# efp (Elongation factor P), Rhizobium favelukesii

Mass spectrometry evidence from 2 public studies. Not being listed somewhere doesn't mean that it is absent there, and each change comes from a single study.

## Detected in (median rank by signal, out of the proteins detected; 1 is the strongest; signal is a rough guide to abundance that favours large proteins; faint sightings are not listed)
  cultured cells — rank 180 of 3300 (1 study)

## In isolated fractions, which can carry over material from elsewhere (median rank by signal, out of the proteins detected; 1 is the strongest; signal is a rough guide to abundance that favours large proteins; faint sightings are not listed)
  cultured cells, culture medium — rank 240 of 1000 (1 study)
  cultured cells, cytosol — rank 350 of 1800 (1 study)
  cultured cells, membranes — rank 830 of 2800 (1 study)